## acetolactate synthase large subunit (ilvB1) in Haloferax volcanii

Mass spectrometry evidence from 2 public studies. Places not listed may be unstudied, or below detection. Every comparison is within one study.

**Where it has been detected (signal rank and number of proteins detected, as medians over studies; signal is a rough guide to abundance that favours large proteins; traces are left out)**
* cultured cells: no. 480 of 2200 (1 study)

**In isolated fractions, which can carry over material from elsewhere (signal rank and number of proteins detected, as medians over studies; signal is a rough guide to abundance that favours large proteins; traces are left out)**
* cultured cells, soluble fraction: no. 160 of 2200 (1 study)
* cultured cells, membranes: no. 260 of 2200 (1 study)